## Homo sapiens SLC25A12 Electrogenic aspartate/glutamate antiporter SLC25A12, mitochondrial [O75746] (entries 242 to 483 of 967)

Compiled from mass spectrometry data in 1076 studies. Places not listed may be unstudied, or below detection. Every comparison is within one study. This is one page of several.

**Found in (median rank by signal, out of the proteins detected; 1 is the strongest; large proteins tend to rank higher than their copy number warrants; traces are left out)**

  melanoma  no. 1500 of 6100 (2 studies, 1500 to 1600)
  cortical plate  no. 1000 of 2600 (1 study)
  HK-2 cells  no. 1300 of 4600 (2 studies, 1200 to 1500)
  differentiated neural progenitor cells  no. 1500 of 5900 (1 study)
  urothelial cells (Homo sapiens with BK polyomavirus)  no. 1700 of 7500 (1 study)
  peripheral blood leukemia cells  no. 1500 of 5600 (3 studies)
  CD4+ CAR-T cells  no. 1400 of 5100 (1 study)
  bronchoalveolar lavage fluid  no. 1400 of 4600 (1 study)
  SK-MEL-28 cells  no. 1700 of 7000 (2 studies, 1400 to 2000)
  diffuse intrinsic pontine glioma cells  no. 1200 of 3300 (1 study)
  glioblastoma stem cells  no. 1000 of 2500 (1 study)
  hepatic stellate cells  no. 1600 of 6400 (1 study)
  brown adipocytes  no. 1100 of 3100 (1 study)
  HFFF-TERT fibroblasts (Homo sapiens with Vaccinia virus)  no. 1700 of 6900 (2 studies, 1600 to 1700)
  AGS cells  no. 1500 of 5300 (3 studies, 1300 to 4200)
  fibroblasts (Homo sapiens with human cytomegalovirus)  no. 1600 of 6600 (1 study)
  LS180 cells  no. 2100 of 11000 (1 study)
  induced regulatory T cells  no. 1200 of 3500 (1 study)
  meninges  no. 1100 of 2800 (2 studies, 580 to 1600)
  neurons  no. 1600 of 5800 (1 study)
  SNU-C5 cells (Homo sapiens with Escherichia coli)  no. 2000 of 9100 (1 study)
  SW1710 cells  no. 1000 of 2500 (1 study)
  MRC-5 cells  no. 1600 of 5900 (1 study)
  UPMM3 cells  no. 1200 of 3200 (1 study)
  dermis  no. 1000 of 2500 (2 studies, 580 to 1500)
  naive B cells  no. 1200 of 3300 (2 studies, 990 to 1400)
  skin  no. 1200 of 3400 (8 studies, middle half 1100 to 1400)
  endometrium  no. 1300 of 4000 (1 study)
  hCMEC/D3 cells  no. 1600 of 5500 (2 studies, 1000 to 2100)
  BT-20 cells  no. 1600 of 6000 (2 studies, 1000 to 2200)
  astrocytes  no. 1300 of 4000 (3 studies, 1000 to 1500)
  HFFF-TERT fibroblasts  no. 1800 of 6900 (2 studies, 1700 to 1800)
  H1299 cells  no. 1800 of 7300 (3 studies, 280 to 2100)
  exocrine pancreas parenchyma  no. 1600 of 5900 (1 study)
  cancer-associated fibroblasts  no. 1700 of 6700 (2 studies, 1500 to 2000)
  Tig120 fibroblasts  no. 1200 of 3500 (1 study)
  Burkitt lymphoma tumor  no. 1500 of 4900 (1 study)
  UPMD2 cells  no. 1200 of 3200 (1 study)
  cerebral organoids  no. 1700 of 6500 (6 studies, 1100 to 4100)
  AsPC-1 cells  no. 1700 of 6700 (1 study)
  UPMM2 cells  no. 1200 of 3000 (1 study)
  fibroblasts  no. 1800 of 7000 (4 studies, 1300 to 2300)
  MKL-1 cells (Homo sapiens with Merkel cell polyomavirus)  no. 1300 of 3900 (1 study)
  articular cartilage  no. 1300 of 3800 (2 studies, 320 to 2300)
  NUGC-4 cells  no. 1000 of 2300 (1 study)
  iPSC-derived cortical neurons  no. 1600 of 5500 (2 studies, 160 to 3000)
  HFE145 cells  no. 1100 of 2400 (1 study)
  SNU-C5 cells  no. 1900 of 8000 (1 study)
  cholangiocytes  no. 1900 of 7500 (1 study)
  osteoblasts  no. 1800 of 7100 (1 study)
  urothelial cells  no. 1900 of 7500 (1 study)
  neural progenitor cells  no. 1800 of 6500 (4 studies, 850 to 2900)
  A549 cells (Homo sapiens with Human adenovirus C serotype 5)  no. 1600 of 5600 (1 study)
  iPSC-derived cardiac cells  no. 1800 of 6800 (1 study)
  brain microvascular endothelial cells  no. 1500 of 4900 (5 studies, 960 to 2300)
  RPMI-8226 cells  no. 1700 of 6200 (2 studies, 1400 to 2000)
  activated CD4+ T cells  no. 1300 of 3400 (1 study)
  lung tumor  no. 1500 of 4700 (5 studies, 710 to 3700)
  bone marrow stromal stem cells  no. 1400 of 3700 (1 study)
  iPSC-derived retinal pigment epithelium  no. 1900 of 7600 (1 study)
  NB1 cells  no. 2000 of 8300 (2 studies, 1900 to 2200)
  KMS-34 cells  no. 1500 of 4700 (1 study)
  CD8+ T cells  no. 1100 of 2600 (3 studies, 840 to 1600)
  fibroblastic foci  no. 1200 of 2700 (1 study)
  MCF10A cells  no. 1900 of 6800 (6 studies, 1000 to 2000)
  oral squamous cell carcinoma  no. 1500 of 4600 (1 study)
  iPSC-derived neurons  no. 1900 of 6900 (5 studies, 550 to 3500)
  prostate cancer organoids  no. 1900 of 7100 (1 study)
  MDA-MB-231-LM2 cells  no. 1700 of 5600 (1 study)
  SD-1 cells  no. 1700 of 5700 (1 study)
  synovial membrane  no. 1900 of 7000 (1 study)
  KURAMOCHI cells  no. 1600 of 5100 (1 study)
  breast cell lines  no. 1100 of 2300 (1 study)
  OE33 cells  no. 1600 of 4600 (2 studies, 1500 to 1600)
  telencephalic organoids  no. 1800 of 5900 (1 study)
  T cells  no. 1400 of 3900 (6 studies, 1000 to 1900)
  K029A cells  no. 1900 of 6600 (1 study)
  NCI-H2030 cells  no. 1700 of 5600 (2 studies, 1600 to 1800)
  HEL cells  no. 1700 of 5500 (1 study)
  double-positive cells  no. 1800 of 5800 (1 study)
  MEG-01 cells  no. 2000 of 7300 (2 studies, 1200 to 2800)
  SK-BR-3 cells  no. 1700 of 5600 (3 studies, 560 to 1900)
  acute myeloid leukemia cells  no. 1500 of 4300 (1 study)
  kidney  no. 1300 of 3100 (8 studies, middle half 740 to 1400)
  A2780 cells  no. 2000 of 7300 (3 studies, 2000 to 2700)
  Panc-1 cells  no. 1900 of 6600 (5 studies, 1500 to 2400)
  trigeminal ganglion  no. 1100 of 2300 (1 study)
  urinary bladder  no. 1600 of 4600 (1 study)
  small airway  no. 1200 of 2600 (1 study)
  tumor  no. 1900 of 6200 (1 study)
  sperm  no. 1600 of 4500 (6 studies, 820 to 2400)
  iPSC-derived microglia  no. 1900 of 6500 (3 studies, 1000 to 2000)
  bone marrow mesenchymal stem cells  no. 1800 of 5500 (2 studies, 1700 to 1800)
  limbal epithelial stem cells  no. 1500 of 4100 (1 study)
  osteosarcoma cells  no. 2000 of 7100 (1 study)
  A673 cells  no. 1900 of 5900 (2 studies, 680 to 3000)
  SW480 cells  no. 2000 of 6900 (7 studies, 1000 to 3200)
  monocytes  no. 1300 of 2800 (1 study)
  infrarenal aorta  no. 1200 of 2300 (1 study)
  intestine  no. 1200 of 2600 (1 study)
  H4 neuroglioma cells  no. 1400 of 3500 (1 study)
  SW1990 cells  no. 2100 of 7000 (1 study)
  ovarian clear cell carcinoma cells  no. 1900 of 6100 (1 study)
  meningioma  no. 1100 of 2100 (1 study)
  NCI-H1650 cells  no. 1400 of 3300 (1 study)
  SCaBER cells  no. 1800 of 5400 (1 study)
  blastocyst  no. 1900 of 5800 (1 study)
  RERF-LC-KJ cells  no. 1400 of 3300 (1 study)
  SaOS-2 cells  no. 1800 of 5400 (2 studies, 1800 to 1900)
  placenta barrier model  no. 2100 of 7000 (1 study)
  cancer cell lines  no. 2100 of 6900 (2 studies, 1900 to 2300)
  carotid atherosclerotic plaque  no. 1700 of 4400 (1 study)
  K562 cells  no. 2000 of 6200 (19 studies, middle half 1600 to 2200)
  epidermal keratinocytes  no. 1500 of 3400 (2 studies, 1200 to 1700)
  anus  no. 1300 of 2600 (1 study)
  internal thoracic artery endothelial cells  no. 1400 of 3000 (1 study)
  OE19 cells  no. 1400 of 3200 (1 study)
  colorectal cancer organoids  no. 2000 of 6200 (3 studies, 1800 to 2400)
  umbilical cord blood  no. 1200 of 2200 (1 study)
  HaCaT cells  no. 2100 of 7100 (4 studies, 630 to 2500)
  LNCaP cells  no. 2000 of 6100 (6 studies, 960 to 3000)
  HepG2 cells  no. 2100 of 7000 (16 studies, middle half 1700 to 2900)
  colon cancer cells  no. 2000 of 6100 (1 study)
  UMRC-2 cells  no. 1300 of 2400 (1 study)
  BT-549 cells  no. 2200 of 7200 (2 studies, 1300 to 3100)
  HFF-1 cells (Homo sapiens with Human betaherpesvirus 5)  no. 1800 of 5100 (1 study)
  CHP-212 cells  no. 1100 of 1900 (1 study)
  RKO cells  no. 2100 of 6500 (6 studies, 1900 to 3100)
  T24 cells  no. 2100 of 6400 (2 studies, 1200 to 3000)
  MDA-MB-468 cells  no. 2000 of 6200 (4 studies, 1500 to 2600)
  T-ALL cells  no. 1800 of 4800 (2 studies, 1000 to 2600)
  colorectal tumor  no. 1700 of 4000 (5 studies, 1400 to 2200)
  bone marrow mesenchymal stromal cells  no. 1800 of 4800 (2 studies, 1600 to 2100)
  U937 cells  no. 1900 of 5400 (6 studies, 890 to 2900)
  H4 cells  no. 1900 of 5100 (1 study)
  SUM159PT cells  no. 2000 of 5600 (4 studies, 660 to 3100)
  colon mucosa  no. 1600 of 3700 (4 studies, 1200 to 2100)
  medulla oblongata  no. 1400 of 2900 (1 study)
  dermal lymphatic endothelial cells  no. 1800 of 4600 (1 study)
  NCI-H1975 cells  no. 2400 of 7900 (1 study)
  DAOY cells  no. 2000 of 5900 (2 studies, 2000 to 2100)
  dermal fibroblasts  no. 2000 of 5700 (8 studies, middle half 1700 to 2200)
  HT-1080 cells  no. 2200 of 6600 (4 studies, 1700 to 2600)
  A549 cells  no. 2200 of 6500 (24 studies, middle half 1300 to 2600)
  HMC3 cells  no. 2400 of 8200 (1 study)
  olfactory mucosa  no. 1500 of 3300 (1 study)
  AML blasts  no. 2000 of 5800 (2 studies, 1700 to 2300)
  low-grade serous ovarian cancer cells  no. 1600 of 3400 (1 study)
  AML cells  no. 2100 of 6000 (3 studies, 1600 to 2500)
  HL-60 cells  no. 2000 of 5500 (4 studies, 1200 to 2600)
  monocytes (Homo sapiens with Zika virus)  no. 1400 of 2800 (1 study)
  lung microvascular endothelial cells  no. 1800 of 4600 (1 study)
  HFF-1 cells  no. 2300 of 7200 (2 studies, 2000 to 2600)
  NCH82 cells  no. 1400 of 2600 (1 study)
  SCC13 cells  no. 1800 of 4400 (1 study)
  SK-MEL-147 cells  no. 2400 of 8000 (1 study)
  femoral artery  no. 1600 of 3600 (1 study)
  CD34+ bone marrow cells  no. 1700 of 4100 (1 study)
  VCaP cells  no. 2300 of 7100 (1 study)
  pleura  no. 2000 of 5500 (1 study)
  SNU-423 cells  no. 2200 of 6600 (1 study)
  A431 cells  no. 2400 of 7900 (3 studies, 1200 to 3400)
  dermal microvascular endothelial cells  no. 2200 of 6700 (2 studies, 1100 to 3400)
  mural thrombus  no. 1100 of 1700 (1 study)
  SNU-387 cells  no. 2200 of 6300 (2 studies, 1400 to 3000)
  EA.hy926 cells  no. 2500 of 7900 (2 studies, 1900 to 3000)
  HUVEC  no. 2300 of 6500 (5 studies, 1500 to 3600)
  prostate tumor orthograft (Homo sapiens with Mus musculus)  no. 1400 of 2700 (1 study)
  Jurkat cells  no. 2300 of 6700 (12 studies, middle half 2100 to 2900)
  pancreas  no. 2100 of 5400 (4 studies, 1100 to 3100)
  U2OS cells  no. 2300 of 6500 (14 studies, middle half 1800 to 3200)
  pancreatic tumor stroma  no. 1200 of 1900 (1 study)
  blood platelets  no. 1200 of 1900 (1 study)
  BT-474 cells  no. 2500 of 7700 (2 studies, 1600 to 3300)
  blood outgrowth endothelial cells  no. 2600 of 8300 (1 study)
  T47D cells  no. 2100 of 5600 (5 studies, 1400 to 3300)
  1BR3-hTERT cells  no. 2400 of 7400 (1 study)
  SGBS preadipocytes  no. 1400 of 2600 (1 study)
  OVSAHO cells  no. 2000 of 5000 (1 study)
  endothelial colony forming cells  no. 2600 of 8300 (1 study)
  AMO-1 cells  no. 1800 of 3900 (2 studies, 1700 to 1800)
  air-liquid interface bronchial epithelial cultures (Homo sapiens with Rhinovirus C)  no. 1200 of 1900 (1 study)
  A549-hACE2 cells (Homo sapiens with Severe acute respiratory syndrome coronavirus 2)  no. 2300 of 6700 (1 study)
  IGROV1 cells  no. 2000 of 5200 (1 study)
  WaGa cells (Homo sapiens with Merkel cell polyomavirus)  no. 1800 of 4200 (1 study)
  ARPE-19 cells  no. 2300 of 6600 (2 studies, 1600 to 3000)
  UM-UC-3 cells  no. 1800 of 4100 (2 studies, 690 to 3000)
  ECRF24 cells  no. 1600 of 3300 (1 study)
  OV81.2 cells  no. 2400 of 7200 (1 study)
  A549-hACE2 cells  no. 2300 of 6700 (1 study)
  EGI-1 cells  no. 2200 of 5800 (1 study)
  pancreatic tumor epithelium  no. 1600 of 3200 (1 study)
  neural stem cells  no. 2600 of 8400 (2 studies, 2200 to 3000)
  HUVEC-CS cells  no. 2200 of 5900 (1 study)
  SK-N-BE(2) cells  no. 2300 of 6600 (2 studies, 2000 to 2600)
  Calu-3 cells (Homo sapiens with Severe acute respiratory syndrome coronavirus 2)  no. 2500 of 7400 (4 studies, 1600 to 2700)
  hTERT RPE-1 cells  no. 2400 of 7100 (3 studies, 1400 to 3600)
  92-1 cells  no. 1600 of 2900 (1 study)
  adrenal medulla  no. 1400 of 2400 (1 study)
  HEK293 cells  no. 2400 of 7000 (32 studies, middle half 1900 to 2800)
  KGN cells  no. 2000 of 4600 (2 studies, 1900 to 2000)
  PEER cells  no. 1700 of 3400 (1 study)
  liver sinusoidal endothelial cells  no. 2400 of 6800 (1 study)
  C1R cells  no. 1400 of 2200 (1 study)
  KG-1 cells  no. 2300 of 6000 (1 study)
  NIH:OVCAR-3 cells  no. 2100 of 4900 (1 study)
  KG-1a cells  no. 2300 of 6000 (1 study)
  HEK293 Flp-In cells  no. 2700 of 8400 (1 study)
  Capan-2 cells  no. 2100 of 4900 (1 study)
  keratinocytes  no. 1900 of 4300 (3 studies, 1400 to 2700)
  teratoma  no. 1700 of 3400 (1 study)
  Calu-3 cells  no. 2600 of 7400 (2 studies, 2500 to 2600)
  SUP-T1 cells  no. 1700 of 3100 (1 study)
  visceral adipose tissue  no. 1500 of 2500 (1 study)
  HEK293T cells  no. 2300 of 6300 (30 studies, middle half 1500 to 3000)
  rectal cancer  no. 1900 of 4000 (1 study)
  brain organoids (Homo sapiens with Oropouche virus)  no. 2200 of 5200 (1 study)
  pancreatic islets  no. 2000 of 4700 (3 studies, 1100 to 2700)
  thymus  no. 1600 of 3100 (1 study)
  NB4 cells  no. 2100 of 4900 (2 studies, 1400 to 2800)
  SIG-M5 cells  no. 2300 of 5800 (1 study)
  HCT116 cells  no. 2400 of 6300 (19 studies, middle half 2200 to 3000)
  PeTa cells  no. 1800 of 3700 (1 study)
  HFF-1 cells (Homo sapiens with Monkeypox virus)  no. 1700 of 3000 (1 study)
  GAMG cells  no. 2500 of 7000 (2 studies, 2300 to 2800)
  TIG-3 cells  no. 2500 of 6700 (1 study)
  liver metastasis  no. 2500 of 7000 (1 study)
  HCCLM3 cells  no. 2300 of 5800 (1 study)
  Patu-T cells  no. 1600 of 2800 (1 study)
  MDA-MB-231 cells  no. 2300 of 5600 (18 studies, middle half 1800 to 3200)
  SEM cells  no. 2700 of 8100 (1 study)
  pluripotent stem cells  no. 2300 of 5600 (1 study)
  SKM-1 cells  no. 2400 of 6000 (1 study)
  SET-2 cells  no. 2300 of 5900 (1 study)
  Flp-In T-REx 293 cells  no. 2800 of 8300 (1 study)
  A549 cells (Homo sapiens with Influenza B virus)  no. 2200 of 5300 (1 study)
  DLD-1 cells  no. 2700 of 7800 (4 studies, 1600 to 4100)
  giant cell tumor of bone cells  no. 2600 of 7000 (1 study)
  iPSC-derived podocytes  no. 1800 of 3400 (1 study)
  JJN-3 cells  no. 2800 of 8400 (1 study)
  liver  no. 2200 of 4800 (14 studies, middle half 690 to 3200)
  skin fibroblasts  no. 2000 of 4300 (8 studies, middle half 1500 to 2500)